Title: OMR1 Threonine dehydratase biosynthetic, chloroplastic in Arabidopsis thaliana [Q9ZSS6]

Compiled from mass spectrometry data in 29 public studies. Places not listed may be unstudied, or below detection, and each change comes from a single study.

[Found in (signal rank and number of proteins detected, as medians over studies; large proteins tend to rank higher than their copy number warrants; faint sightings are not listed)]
* cell suspension culture — no. 490 of 4800 (1 study)
* cultured cells — no. 960 of 3500 (3 studies, 320 to 1200)
* whole plant — no. 1300 of 4900 (3 studies, 1300 to 1600)
* root — no. 2400 of 6600 (5 studies, 1900 to 4000)
* mature pollen — no. 1800 of 3700 (1 study)
* seedling — no. 2100 of 4700 (11 studies, middle half 1800 to 2500)
* shoot — no. 2700 of 5200 (4 studies, 2300 to 3200)
* seed — no. 4000 of 7800 (1 study)

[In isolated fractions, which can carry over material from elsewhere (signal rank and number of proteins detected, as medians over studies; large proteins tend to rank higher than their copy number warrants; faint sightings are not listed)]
* cell suspension culture, soluble fraction — no. 440 of 6000 (1 study)

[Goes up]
* seedlings of Arabidopsis thaliana Col-0; clpc1 mutant vs wild type: 9.4x (n=3)
* seedlings of Arabidopsis thaliana Col-0; gun1-101 clpc1 double mutant (20 days) vs wild type (11 days): 10x (n=3)
* whole seedlings of Arabidopsis thaliana Col-0 grown 3 days in the dark; 48 h white light vs 0 h (etiolated): 2.7x (n=3)
* whole seedlings of Arabidopsis thaliana Col-0 grown 3 days in the dark; 72 h white light vs 0 h (etiolated): 2.9x (n=3)
* whole seedlings of Arabidopsis thaliana Col-0 grown 3 days in the dark; 96 h white light vs 0 h (etiolated): 3.3x (n=3)
* shoots of 14-day-old Arabidopsis thaliana seedlings grown on MS Gelzan plates; proUBQ10::sfGFP-MfnG (OMY-producing) vs wild type: 1.7x (n=3)

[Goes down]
* leaves of 28-day-old Arabidopsis thaliana plants; pNHP2 line vs wild type: 1.9x (n=3)
* seedlings of Arabidopsis thaliana Col-0; 150 mM NaCl for 2 days vs untreated, in Col-0: 1.8x (n=3)
* Arabidopsis thaliana Col-0 plants; carbon starvation vs control with carbon: 2x (n=4)
* Arabidopsis thaliana Col-0 plants; nitrogen starvation vs control with nitrogen: 1.7x (n=4)
* Arabidopsis thaliana plants; carbon starvation vs control with carbon, in atg5 knockout: 5.7x (n=4)
* Arabidopsis thaliana plants; nitrogen starvation vs control with nitrogen, in atg5 knockout: 2.3x (n=4); this study has 4 more such comparisons